CSA-associated proteins in UV-irradiated human HCT116 cells, SILAC pull-down

UV light creates DNA lesions that stall RNA polymerase II. The stalled polymerase recruits CSB, then the CSA ubiquitin ligase, which starts transcription-coupled repair. Endogenously mClover-tagged CSA was isolated with GFP-binding beads from chromatin-enriched extracts of UV-irradiated HCT116 cells and compared with untagged parental cells, with isotope labels swapped between repeats.

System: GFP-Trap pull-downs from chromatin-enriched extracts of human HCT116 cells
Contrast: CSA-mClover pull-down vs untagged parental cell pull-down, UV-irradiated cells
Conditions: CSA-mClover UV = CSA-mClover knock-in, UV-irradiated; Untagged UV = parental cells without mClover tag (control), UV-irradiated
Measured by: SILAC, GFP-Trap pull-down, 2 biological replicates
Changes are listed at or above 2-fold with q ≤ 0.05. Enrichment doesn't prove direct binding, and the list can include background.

Of 1800 proteins compared, 36 were enriched.

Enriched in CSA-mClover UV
{"symbol": "DDB1", "protein": "DNA damage-binding protein 1", "fold": "74-fold"}
{"symbol": "COPS2", "protein": "COP9 signalosome complex subunit 2", "fold": "58-fold"}
{"symbol": "ERCC8", "protein": "DNA excision repair protein ERCC-8", "fold": "50-fold"}
{"symbol": "GPS1", "protein": "COP9 signalosome complex subunit 1", "fold": "48-fold"}
{"symbol": "CUL4B", "protein": "Cullin-4B", "fold": "43-fold"}
{"symbol": "COPS7A", "protein": "COP9 signalosome complex subunit 7a", "fold": "33-fold"}
{"symbol": "COPS4", "protein": "COP9 signalosome complex subunit 4", "fold": "31-fold"}
{"symbol": "CUL4A", "protein": "Cullin-4A", "fold": "27-fold"}
{"symbol": "COPS6", "protein": "COP9 signalosome complex subunit 6", "fold": "27-fold"}
{"symbol": "COPS5", "protein": "COP9 signalosome complex subunit 5", "fold": "23-fold"}
{"symbol": "RBX1", "protein": "E3 ubiquitin-protein ligase RBX1", "fold": "21-fold"}
{"symbol": "COPS7B", "protein": "COP9 signalosome complex subunit 7b", "fold": "19-fold"}
{"symbol": "RPRD1B", "protein": "Regulation of nuclear pre-mRNA domain-containing protein 1B", "fold": "13-fold"}
{"symbol": "RPRD1A", "protein": "Regulation of nuclear pre-mRNA domain-containing protein 1A", "fold": "13-fold"}
{"symbol": "CDC73", "protein": "Parafibromin", "fold": "10-fold"}
{"symbol": "POLR2A", "protein": "DNA-directed RNA polymerase II subunit RPB1", "fold": "10-fold"}
{"symbol": "ERCC6", "protein": "DNA excision repair protein ERCC-6", "fold": "8.4-fold"}
{"symbol": "PAF1", "protein": "RNA polymerase II-associated factor 1 homolog", "fold": "6.8-fold"}
{"symbol": "RPRD2", "protein": "Regulation of nuclear pre-mRNA domain-containing protein 2", "fold": "6.8-fold"}
{"symbol": "SUPT6H", "protein": "Transcription elongation factor SPT6", "fold": "6.8-fold"}
{"symbol": "POLR2B", "protein": "DNA-directed RNA polymerase II subunit RPB2", "fold": "6.2-fold"}
{"symbol": "POLR2G", "protein": "DNA-directed RNA polymerase II subunit RPB7", "fold": "5.9-fold"}
{"symbol": "CTR9", "protein": "RNA polymerase-associated protein CTR9 homolog", "fold": "5.6-fold"}
{"symbol": "POLR2D", "protein": "DNA-directed RNA polymerase II subunit RPB4", "fold": "5.4-fold"}
{"symbol": "POLR2C", "protein": "DNA-directed RNA polymerase II subunit RPB3", "fold": "5.4-fold"}
{"symbol": "CCT4", "protein": "T-complex protein 1 subunit delta", "fold": "5.2-fold"}
{"symbol": "CCT2", "protein": "T-complex protein 1 subunit beta", "fold": "5-fold"}
{"symbol": "TCP1", "protein": "T-complex protein 1 subunit alpha", "fold": "4.9-fold"}
{"symbol": "IWS1", "protein": "Protein IWS1 homolog", "fold": "4.9-fold"}
{"symbol": "PHF3", "protein": "PHD finger protein 3", "fold": "4.9-fold"}
{"symbol": "CCT6A", "protein": "T-complex protein 1 subunit zeta", "fold": "4.9-fold"}
{"symbol": "CCT8", "protein": "T-complex protein 1 subunit theta", "fold": "4.8-fold"}
{"symbol": "CCT3", "protein": "T-complex protein 1 subunit gamma", "fold": "4.8-fold"}
{"symbol": "CCT7", "protein": "T-complex protein 1 subunit eta", "fold": "4.8-fold"}
{"symbol": "CCT5", "protein": "T-complex protein 1 subunit epsilon", "fold": "4.8-fold"}
{"symbol": "SUPT5H", "protein": "Transcription elongation factor SPT5", "fold": "3-fold"}

After irradiation, CSA co-purifies with RNA polymerase II subunits (RPB1, RPB2, RPB3, RPB4, RPB7) and with elongation factors: the PAF complex (PAF1, CTR9, CDC73), SPT6 and IWS1, and the RPRD1A/B and RPRD2 proteins that bind the polymerase tail. These proteins join the ligase core (DDB1, CUL4A/B, RBX1), the COP9 signalosome and CSB, consistent with CSA being recruited to damage-stalled polymerase.